Deoxyuridine 5'-triphosphate nucleotidohydrolase (DUT), Arabidopsis thaliana

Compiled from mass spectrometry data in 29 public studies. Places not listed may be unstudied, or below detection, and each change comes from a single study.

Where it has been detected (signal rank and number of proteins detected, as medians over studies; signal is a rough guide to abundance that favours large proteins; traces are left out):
  seedling (Arabidopsis thaliana with Actinacidiphila bryophytorum)  rank 800 of 2400 (1 study)
  cell suspension culture  rank 1200 of 4800 (1 study)
  cultured cells  rank 1300 of 3500 (3 studies, 340 to 4300)
  seedling (Arabidopsis thaliana with Actinacidiphila cocklensis)  rank 1000 of 2400 (1 study)
  seedling  rank 1800 of 4900 (11 studies, middle half 1400 to 2700)
  leaf  rank 1800 of 3100 (2 studies, 1500 to 2000)
  shoot  rank 2100 of 4400 (3 studies, 480 to 2700)
  whole plant  rank 2200 of 4300 (2 studies, 2100 to 2300)
  rosette  rank 2300 of 4600 (2 studies, 2100 to 2500)
  root  rank 3000 of 6600 (5 studies, 1700 to 4800)

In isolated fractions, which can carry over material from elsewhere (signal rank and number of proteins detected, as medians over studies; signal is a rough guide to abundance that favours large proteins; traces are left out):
  cell suspension culture, soluble fraction  rank 270 of 6000 (1 study)
  hypocotyl, cytosol  rank 480 of 1700 (1 study)

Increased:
  imbibed (48 h) vs after-ripened seeds, monosomal fraction, in seeds of Arabidopsis thaliana accession Cvi-0: 1.8x (n=3)

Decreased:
  carbon starvation vs control with carbon, in atg5 knockout, in Arabidopsis thaliana plants: 4.2x (n=4)
  nitrogen starvation vs control with nitrogen, in atg5 knockout, in Arabidopsis thaliana plants: 1.7x (n=4)
  carbon starvation vs control with carbon, in atg7 knockout, in Arabidopsis thaliana plants: 3.5x (n=4)
  carbon starvation vs control with carbon, in atg8 nine-gene mutant, in Arabidopsis thaliana plants: 3.5x (n=4)